**FSD1, Fibronectin type III and SPRY domain-containing protein 1 in Bos taurus**

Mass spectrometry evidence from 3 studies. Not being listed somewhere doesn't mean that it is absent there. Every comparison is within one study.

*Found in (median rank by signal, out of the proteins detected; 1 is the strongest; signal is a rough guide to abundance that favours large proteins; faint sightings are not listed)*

* 8-12 cell embryo — rank 350 of 1600 (1 study)
* 4-6 cell embryo — rank 380 of 1600 (1 study)
* embryo — rank 500 of 1700 (1 study)
* arcuate nucleus — rank 800 of 4300 (1 study)
* blastocyst — rank 1300 of 2000 (1 study)